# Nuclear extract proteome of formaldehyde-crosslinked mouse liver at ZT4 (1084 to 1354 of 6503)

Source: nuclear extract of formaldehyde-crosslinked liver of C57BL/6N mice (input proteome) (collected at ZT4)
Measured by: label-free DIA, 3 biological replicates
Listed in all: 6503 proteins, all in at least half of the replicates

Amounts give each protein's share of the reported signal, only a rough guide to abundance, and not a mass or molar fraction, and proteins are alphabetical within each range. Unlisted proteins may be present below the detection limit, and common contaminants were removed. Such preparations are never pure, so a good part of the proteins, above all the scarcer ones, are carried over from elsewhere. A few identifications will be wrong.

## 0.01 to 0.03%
{"Symbol": "Abcc2", "Annotated in": "apical cell membrane"}
{"Symbol": "Acsf3", "Annotated in": "mitochondrion"}
{"Symbol": "Actr2", "Annotated in": "cytoplasm and cytoskeleton"}
{"Symbol": "Adhfe1", "Annotated in": "mitochondrion"}
{"Symbol": "Afdn", "Annotated in": "cell junction and adherens junction"}
{"Symbol": "Afmid", "Annotated in": "cytoplasm and cytosol"}
{"Symbol": "Agfg1", "Annotated in": "nucleus and cytoplasmic vesicle"}
{"Symbol": "Ahsa1", "Annotated in": "cytoplasm and cytosol"}
{"Symbol": "Aimp2", "Annotated in": "cytoplasm and cytosol"}
{"Symbol": "Akr1e2", "Annotated in": "cytoplasm"}
{"Symbol": "Ap2m1", "Annotated in": "cell membrane and membrane"}
{"Symbol": "Apoa2", "Annotated in": "secreted"}
{"Symbol": "Apoa5", "Annotated in": "secreted and early endosome"}
{"Symbol": "Arcn1", "Annotated in": "cytoplasm and Golgi"}
{"Symbol": "Asph", "Annotated in": "endoplasmic reticulum and sarcoplasmic reticulum membrane"}
{"Symbol": "Atl2", "Annotated in": "endoplasmic reticulum"}
{"Symbol": "Atp11c", "Annotated in": "cell membrane and endoplasmic reticulum"}
{"Symbol": "Atp5mj", "Annotated in": "mitochondrion"}
{"Symbol": "Atp5pf", "Annotated in": "mitochondrion"}
{"Symbol": "Atp6v1b2", "Annotated in": "apical cell membrane and melanosome"}
{"Symbol": "Atp6v1e1", "Annotated in": "apical cell membrane and cytoplasmic vesicle"}
{"Symbol": "Atpif1", "Annotated in": ""}
{"Symbol": "Baiap2", "Annotated in": "cytoplasm and membrane"}
{"Symbol": "Bpnt1", "Annotated in": ""}
{"Symbol": "Cacybp", "Annotated in": "nucleus and cytoplasm"}
{"Symbol": "Calu", "Annotated in": "endoplasmic reticulum and Golgi"}
{"Symbol": "Cap1", "Annotated in": "cell membrane"}
{"Symbol": "Cbx3", "Annotated in": "nucleus"}
{"Symbol": "Cdc5l", "Annotated in": "nucleus and cytoplasm"}
{"Symbol": "Ces1", "Annotated in": "endoplasmic reticulum and cytoplasm"}
{"Symbol": "Ces2c", "Annotated in": "microsome and endoplasmic reticulum"}
{"Symbol": "Ces3a", "Annotated in": "endoplasmic reticulum"}
{"Symbol": "Clec4f", "Annotated in": "membrane"}
{"Symbol": "Clpp", "Annotated in": "mitochondrion"}
{"Symbol": "Cobll1", "Annotated in": ""}
{"Symbol": "Cops7a", "Annotated in": "cytoplasm and nucleus"}
{"Symbol": "Cops8", "Annotated in": "cytoplasm and nucleus"}
{"Symbol": "Coro1b", "Annotated in": "cytoplasm and cytoskeleton"}
{"Symbol": "Cpox", "Annotated in": "mitochondrion"}
{"Symbol": "Csad", "Annotated in": ""}
{"Symbol": "Cstf1", "Annotated in": "nucleus"}
{"Symbol": "Ctsb", "Annotated in": "lysosome and melanosome"}
{"Symbol": "Dap", "Annotated in": ""}
{"Symbol": "Ddx39a", "Annotated in": "nucleus and cytoplasm"}
{"Symbol": "Dhdh", "Annotated in": ""}
{"Symbol": "Diaph1", "Annotated in": "cell membrane and cell projection"}
{"Symbol": "Dlg1", "Annotated in": "cell membrane and basolateral cell membrane"}
{"Symbol": "Dnaja2", "Annotated in": "membrane"}
{"Symbol": "Dnaja3", "Annotated in": "mitochondrion and cytoplasm"}
{"Symbol": "Dnajc3", "Annotated in": "endoplasmic reticulum"}
{"Symbol": "Dnm1l", "Annotated in": "cytoplasm and cytosol"}
{"Symbol": "Dpysl2", "Annotated in": "cytoplasm and cytosol"}
{"Symbol": "Dsp", "Annotated in": "cell junction and desmosome"}
{"Symbol": "Dync1h1", "Annotated in": "cytoplasm and cytoskeleton"}
{"Symbol": "Echdc2", "Annotated in": "mitochondrion"}
{"Symbol": "Efhd2", "Annotated in": "membrane raft"}
{"Symbol": "Egfr", "Annotated in": "cell membrane and endoplasmic reticulum"}
{"Symbol": "Eif3e", "Annotated in": "cytoplasm and nucleus"}
{"Symbol": "Eif3m", "Annotated in": "cytoplasm"}
{"Symbol": "Eif4h", "Annotated in": "cytoplasm and perinuclear region"}
{"Symbol": "Eif5", "Annotated in": "cytoplasm"}
{"Symbol": "Eif5b", "Annotated in": "cytoplasm"}
{"Symbol": "Eprs1", "Annotated in": "cytoplasm and cytosol"}
{"Symbol": "Etf1", "Annotated in": "cytoplasm"}
{"Symbol": "Fads1", "Annotated in": "endoplasmic reticulum and mitochondrion"}
{"Symbol": "Fth1", "Annotated in": "cytoplasm and cytoplasmic vesicle"}
{"Symbol": "Fubp3", "Annotated in": ""}
{"Symbol": "Gar1", "Annotated in": "nucleus and nucleolus"}
{"Symbol": "Gas6", "Annotated in": "secreted"}
{"Symbol": "Gcn1", "Annotated in": "cytoplasm"}
{"Symbol": "Gdi2", "Annotated in": "cytoplasm and membrane"}
{"Symbol": "Get3", "Annotated in": "cytoplasm and endoplasmic reticulum"}
{"Symbol": "Gjb1", "Annotated in": "cell membrane and cell junction"}
{"Symbol": "Glod4", "Annotated in": "mitochondrion"}
{"Symbol": "Gnb2", "Annotated in": "cytoplasm and perinuclear region"}
{"Symbol": "H2-D1", "Annotated in": "membrane"}
{"Symbol": "H2ac20/Hist2h2aa1", "Annotated in": "nucleus and chromosome"}
{"Symbol": "Haao", "Annotated in": "cytoplasm and cytosol"}
{"Symbol": "Hgs", "Annotated in": "cytoplasm and early endosome membrane"}
{"Symbol": "Hnrnpul1", "Annotated in": "nucleus"}
{"Symbol": "Hsd17b6", "Annotated in": "microsome membrane and early endosome membrane"}
{"Symbol": "Hspa1b", "Annotated in": "cytoplasm and cytoskeleton"}
{"Symbol": "Hyou1", "Annotated in": "endoplasmic reticulum"}
{"Symbol": "Igkc", "Annotated in": ""}
{"Symbol": "Itpa", "Annotated in": "cytoplasm"}
{"Symbol": "Jup", "Annotated in": "cell junction and adherens junction"}
{"Symbol": "Khdrbs3", "Annotated in": "nucleus"}
{"Symbol": "L2hgdh", "Annotated in": "mitochondrion"}
{"Symbol": "Lactb", "Annotated in": "mitochondrion"}
{"Symbol": "Lgals1", "Annotated in": "secreted and extracellular space"}
{"Symbol": "Lin7a", "Annotated in": "cell membrane and basolateral cell membrane"}
{"Symbol": "Lman2", "Annotated in": "Golgi"}
{"Symbol": "Lrrfip1", "Annotated in": "nucleus and cytoplasm"}
{"Symbol": "Lsm4", "Annotated in": "nucleus"}
{"Symbol": "Luc7l", "Annotated in": ""}
{"Symbol": "Map2k2", "Annotated in": "cytoplasm and membrane"}
{"Symbol": "Mars1", "Annotated in": "cytoplasm and cytosol"}
{"Symbol": "Mcts1", "Annotated in": "cytoplasm"}
{"Symbol": "Mecp2", "Annotated in": "nucleus"}
{"Symbol": "Mfap1a/Mfap1b", "Annotated in": "nucleus"}
{"Symbol": "Mgll", "Annotated in": "cytoplasm and cytosol"}
{"Symbol": "Mlycd", "Annotated in": "cytoplasm and mitochondrion"}
{"Symbol": "Mrpl39", "Annotated in": "mitochondrion"}
{"Symbol": "Mrps14", "Annotated in": "mitochondrion"}
{"Symbol": "Mrps35", "Annotated in": "mitochondrion"}
{"Symbol": "Mrps7", "Annotated in": "mitochondrion"}
{"Symbol": "Msrb1", "Annotated in": "cytoplasm and nucleus"}
{"Symbol": "Mta2", "Annotated in": "nucleus"}
{"Symbol": "Mybbp1a", "Annotated in": "nucleus and nucleolus"}
{"Symbol": "Myo18a", "Annotated in": "Golgi and cytoplasm"}
{"Symbol": "Myo6", "Annotated in": "Golgi and nucleus"}
{"Symbol": "Nat2", "Annotated in": "cytoplasm"}
{"Symbol": "Ncln", "Annotated in": "endoplasmic reticulum"}
{"Symbol": "Ndufb1", "Annotated in": "mitochondrion"}
{"Symbol": "Ndufs1", "Annotated in": "mitochondrion"}
{"Symbol": "Nfs1", "Annotated in": "mitochondrion"}
{"Symbol": "Nit2", "Annotated in": "cytoplasm"}
{"Symbol": "Nolc1", "Annotated in": "nucleus and nucleolus"}
{"Symbol": "Nucb1", "Annotated in": "Golgi and cytoplasm"}
{"Symbol": "Nudt19", "Annotated in": "peroxisome"}
{"Symbol": "Nudt21", "Annotated in": "nucleus and cytoplasm"}
{"Symbol": "Numa1", "Annotated in": "nucleus and nucleoplasm"}
{"Symbol": "Nup155", "Annotated in": "nucleus and nuclear pore complex"}
{"Symbol": "Nup43", "Annotated in": "chromosome and centromere"}
{"Symbol": "Nup88", "Annotated in": "nucleus and nuclear pore complex"}
{"Symbol": "Ostf1", "Annotated in": "cytoplasm"}
{"Symbol": "Pacsin2", "Annotated in": "cytoplasm and cytoskeleton"}
{"Symbol": "Pals2", "Annotated in": "membrane"}
{"Symbol": "Parva", "Annotated in": "cell junction and focal adhesion"}
{"Symbol": "Pfn1", "Annotated in": "cytoplasm and cytoskeleton"}
{"Symbol": "Phyhd1", "Annotated in": ""}
{"Symbol": "Picalm", "Annotated in": "cell membrane and membrane"}
{"Symbol": "Pmpcb", "Annotated in": "mitochondrion"}
{"Symbol": "Pnkd", "Annotated in": "cell membrane and mitochondrion"}
{"Symbol": "Pnn", "Annotated in": "nucleus and cell junction"}
{"Symbol": "Poldip3", "Annotated in": "nucleus and cytoplasm"}
{"Symbol": "Pon2", "Annotated in": "membrane"}
{"Symbol": "Pon3", "Annotated in": "secreted and extracellular space"}
{"Symbol": "Ppm1a", "Annotated in": "nucleus and cytoplasm"}
{"Symbol": "Ppp1cb", "Annotated in": "cytoplasm and nucleus"}
{"Symbol": "Prkar2a", "Annotated in": "cytoplasm and cell membrane"}
{"Symbol": "Prkra", "Annotated in": "cytoplasm and perinuclear region"}
{"Symbol": "Prpf40a", "Annotated in": "nucleus"}
{"Symbol": "Psma3", "Annotated in": "cytoplasm and nucleus"}
{"Symbol": "Psmb4", "Annotated in": "cytoplasm and nucleus"}
{"Symbol": "Psmb6", "Annotated in": "cytoplasm and nucleus"}
{"Symbol": "Psmd1", "Annotated in": ""}
{"Symbol": "Pspc1", "Annotated in": "nucleus and nucleolus"}
{"Symbol": "Puf60", "Annotated in": "nucleus"}
{"Symbol": "Purb", "Annotated in": "nucleus"}
{"Symbol": "Pxmp2", "Annotated in": "peroxisome"}
{"Symbol": "Rab1a", "Annotated in": "Golgi and endoplasmic reticulum"}
{"Symbol": "Rab7a", "Annotated in": "cytoplasmic vesicle and phagosome membrane"}
{"Symbol": "Rad23b", "Annotated in": "nucleus and cytoplasm"}
{"Symbol": "Raly", "Annotated in": "nucleus"}
{"Symbol": "Ranbp2", "Annotated in": "nucleus and nuclear pore complex"}
{"Symbol": "Rbm10", "Annotated in": "nucleus"}
{"Symbol": "Rbm8a", "Annotated in": "nucleus and cytoplasm"}
{"Symbol": "Rps24", "Annotated in": "cytoplasm and nucleus"}
{"Symbol": "RTRAF", "Annotated in": "nucleus and cytoplasm"}
{"Symbol": "Sar1a", "Annotated in": "endoplasmic reticulum and Golgi"}
{"Symbol": "Scfd1", "Annotated in": "cytoplasm and endoplasmic reticulum"}
{"Symbol": "Sec24d", "Annotated in": ""}
{"Symbol": "Septin7", "Annotated in": "cytoplasm and chromosome"}
{"Symbol": "Sf3b1", "Annotated in": "nucleus"}
{"Symbol": "Sf3b4", "Annotated in": "nucleus"}
{"Symbol": "Sf3b6", "Annotated in": "nucleus"}
{"Symbol": "Shmt1", "Annotated in": "cytoplasm"}
{"Symbol": "Skic8", "Annotated in": "nucleus and cytoplasm"}
{"Symbol": "Slc22a26", "Annotated in": ""}
{"Symbol": "Slc2a2", "Annotated in": "cell membrane"}
{"Symbol": "Smarcc2", "Annotated in": "nucleus"}
{"Symbol": "Snrnp40", "Annotated in": "nucleus"}
{"Symbol": "Snrpb", "Annotated in": "cytoplasm and cytosol"}
{"Symbol": "Snx9", "Annotated in": "cytoplasmic vesicle membrane and cell membrane"}
{"Symbol": "Son", "Annotated in": "nucleus"}
{"Symbol": "Srp9", "Annotated in": "cytoplasm"}
{"Symbol": "Srsf10", "Annotated in": "nucleus"}
{"Symbol": "Ssr3", "Annotated in": "endoplasmic reticulum"}
{"Symbol": "Ssrp1", "Annotated in": "nucleus and chromosome"}
{"Symbol": "St13", "Annotated in": "cytoplasm"}
{"Symbol": "Stam", "Annotated in": "cytoplasm and early endosome membrane"}
{"Symbol": "Stat1", "Annotated in": "cytoplasm and nucleus"}
{"Symbol": "Stx4", "Annotated in": "cell membrane and cell projection"}
{"Symbol": "Svil", "Annotated in": "cell membrane and cytoplasm"}
{"Symbol": "Swap70", "Annotated in": "cytoplasm and cell membrane"}
{"Symbol": "Synj2bp", "Annotated in": "mitochondrion and cytoplasm"}
{"Symbol": "Tcerg1", "Annotated in": "nucleus"}
{"Symbol": "Tial1", "Annotated in": "nucleus and cytoplasm"}
{"Symbol": "Timm9", "Annotated in": "mitochondrion"}
{"Symbol": "Tjp1", "Annotated in": "cell membrane and cell junction"}
{"Symbol": "Tjp2", "Annotated in": "cell junction and adherens junction"}
{"Symbol": "Tma7", "Annotated in": ""}
{"Symbol": "Tmem214", "Annotated in": "endoplasmic reticulum"}
{"Symbol": "Tnks1bp1", "Annotated in": "nucleus and cytoplasm"}
{"Symbol": "Tns1", "Annotated in": "cell surface and cell junction"}
{"Symbol": "Top1", "Annotated in": "nucleus and nucleolus"}
{"Symbol": "Trmt112", "Annotated in": "nucleus and nucleoplasm"}
{"Symbol": "Ttn", "Annotated in": "cytoplasm and nucleus"}
{"Symbol": "Ubxn1", "Annotated in": "cytoplasm"}
{"Symbol": "Ugdh", "Annotated in": ""}
{"Symbol": "Vps11", "Annotated in": "late endosome membrane and lysosome"}
{"Symbol": "Vps35", "Annotated in": "cytoplasm and membrane"}
{"Symbol": "Xpo1", "Annotated in": "cytoplasm and nucleus"}
{"Symbol": "Yars1", "Annotated in": "cytoplasm and nucleus"}
{"Symbol": "Ywhab", "Annotated in": "cytoplasm and melanosome"}

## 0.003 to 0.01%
{"Gene": "Acad10", "Annotated in": ""}
{"Gene": "Acot12", "Annotated in": "cytoplasm and cytosol"}
{"Gene": "Akr1b1", "Annotated in": "cytoplasm"}
{"Gene": "Anp32e", "Annotated in": "cytoplasm and nucleus"}
{"Gene": "Anxa5", "Annotated in": ""}
{"Gene": "Api5", "Annotated in": "nucleus and cytoplasm"}
{"Gene": "Apob", "Annotated in": "cytoplasm and secreted"}
{"Gene": "Apol9b", "Annotated in": ""}
{"Gene": "As3mt", "Annotated in": "cytoplasm and cytosol"}
{"Gene": "Atad1", "Annotated in": "mitochondrion and peroxisome"}
{"Gene": "Atp2a2", "Annotated in": "endoplasmic reticulum and sarcoplasmic reticulum membrane"}
{"Gene": "Cast", "Annotated in": ""}
{"Gene": "Cdo1", "Annotated in": ""}
{"Gene": "Col4a3", "Annotated in": "secreted and extracellular space"}
{"Gene": "Col6a3", "Annotated in": ""}
{"Gene": "Csde1", "Annotated in": "cytoplasm and stress granule"}
{"Gene": "Cyp3a44", "Annotated in": ""}
{"Gene": "Cyp4a14", "Annotated in": "endoplasmic reticulum and microsome membrane"}
{"Gene": "Cyp4f14", "Annotated in": "endoplasmic reticulum and microsome membrane"}
{"Gene": "Cyp4v2", "Annotated in": "endoplasmic reticulum"}
{"Gene": "Dync1li1", "Annotated in": "cytoplasm and chromosome"}
{"Gene": "Eea1", "Annotated in": "cytoplasm and early endosome membrane"}
{"Gene": "Eif3d", "Annotated in": "cytoplasm"}
{"Gene": "Elp1", "Annotated in": "cytoplasm and nucleus"}
{"Gene": "Emc1", "Annotated in": "endoplasmic reticulum"}
{"Gene": "Fahd2a", "Annotated in": "mitochondrion"}
{"Gene": "FAM120A", "Annotated in": "cytoplasm and cell membrane"}
{"Gene": "Fam136a", "Annotated in": ""}
{"Gene": "Flad1", "Annotated in": "cytoplasm"}
{"Gene": "Gorasp2", "Annotated in": "Golgi and endoplasmic reticulum"}
{"Gene": "Gsto1", "Annotated in": "cytoplasm and cytosol"}
{"Gene": "Irgm1", "Annotated in": "Golgi and cell membrane"}
{"Gene": "Itih2", "Annotated in": "secreted"}
{"Gene": "Itpr2", "Annotated in": "endoplasmic reticulum and cytoplasmic vesicle"}
{"Gene": "Lrrfip2", "Annotated in": ""}
{"Gene": "Lyplal1", "Annotated in": "cytoplasm and cytosol"}
{"Gene": "Mia2", "Annotated in": "endoplasmic reticulum"}
{"Gene": "Mmaa", "Annotated in": "mitochondrion and cytoplasm"}
{"Gene": "Mrrf", "Annotated in": "mitochondrion"}
{"Gene": "Mtatp8", "Annotated in": "mitochondrion"}
{"Gene": "Mtx1", "Annotated in": "mitochondrion"}
{"Gene": "Nampt", "Annotated in": "nucleus and cytoplasm"}
{"Gene": "Nars1", "Annotated in": "cytoplasm"}
{"Gene": "Nomo1", "Annotated in": "endoplasmic reticulum"}
{"Gene": "Pdzk1", "Annotated in": "membrane and cell membrane"}
{"Gene": "Pnkp", "Annotated in": "nucleus"}
{"Gene": "Pnp", "Annotated in": "cytoplasm"}
{"Gene": "Poldip2", "Annotated in": "mitochondrion and nucleus"}
{"Gene": "Prpf19", "Annotated in": "nucleus and nucleoplasm"}
{"Gene": "Rab11b", "Annotated in": "recycling endosome membrane and cytoplasmic vesicle"}
{"Gene": "Rpl13a", "Annotated in": "cytoplasm"}
{"Gene": "Rsl1d1", "Annotated in": "nucleus and nucleolus"}
{"Gene": "Septin11", "Annotated in": "cytoplasm and cytoskeleton"}
{"Gene": "Set", "Annotated in": "cytoplasm and cytosol"}
{"Gene": "Sf3b3", "Annotated in": "nucleus"}
{"Gene": "Snw1", "Annotated in": "nucleus"}
{"Gene": "Srp72", "Annotated in": ""}
{"Gene": "Tmed7", "Annotated in": ""}
{"Gene": "Tmem11", "Annotated in": "mitochondrion"}
{"Gene": "Tomm70", "Annotated in": "mitochondrion"}
{"Gene": "Trim28", "Annotated in": "nucleus"}
{"Gene": "Txnl1", "Annotated in": "cytoplasm and nucleus"}
{"Gene": "U2surp", "Annotated in": "nucleus"}
{"Gene": "Ube2d3", "Annotated in": "cell membrane and endosome membrane"}
{"Gene": "Uggt1", "Annotated in": "endoplasmic reticulum"}